**Mus musculus Smim11 Small integral membrane protein 11**

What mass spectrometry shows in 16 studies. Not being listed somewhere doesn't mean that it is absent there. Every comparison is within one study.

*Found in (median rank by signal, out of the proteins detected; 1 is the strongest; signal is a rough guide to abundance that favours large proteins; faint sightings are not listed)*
* quadriceps muscle	no. 600 of 3100 (1 study)
* pancreatic epithelial cells	no. 2300 of 5400 (1 study)
* forearm bone	no. 2700 of 6400 (1 study)
* pancreatic cancer cells	no. 3000 of 7100 (1 study)
* blood progenitor cells	no. 3300 of 8300 (1 study)
* pelvis	no. 3100 of 6100 (1 study)
* femur	no. 3200 of 6200 (1 study)
* embryonic fibroblasts	no. 4100 of 8900 (2 studies, 3300 to 4800)
* hypothalamus	no. 3700 of 6300 (1 study)
* AML cells	no. 3600 of 5600 (1 study)
* glomeruli	no. 6700 of 9700 (1 study)

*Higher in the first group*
* methyl beta-cyclodextrin (24 h) vs vehicle [membrane fraction of bone marrow cells from INR leukemic mice cultured ex vivo]: 2.1x (n=3)
* Mycobacterium tuberculosis infection (MOI 5, 24 h) vs uninfected [J774.2 mouse macrophage cells]: 2.6x (n=3)
* APP NL-G-F knock-in vs wild type, 12 months old [CD11b-positive microglia isolated from cerebrum of mice]: 2.9x (n=3)
* ERK inhibitor (24 h) vs DMSO [primary myoblasts isolated from mouse gastrocnemius muscle and expanded in culture]: 5.1x (n=3)

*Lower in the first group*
* anti-IgM + anti-CD40 + IL-4 (40 h) vs naive [B cells purified from lymph nodes of adult C57BL/6 mice]: 3.1x (n=3)
* anti-IgM + IL-4 (40 h) vs naive [B cells purified from lymph nodes of adult C57BL/6 mice]: 3.2x (n=3)
* medium from Atg7 knockout adipocytes vs medium from wild type adipocytes, both on high-fat diet [medium conditioned for 24 h by gonadal white adipose tissue adipocytes from high-fat-diet-fed mice]: 2.4x (n=4)
* Tmed6 knockdown vs control [mouse MIN6 pancreatic beta-cells]: 2.6x (n=4)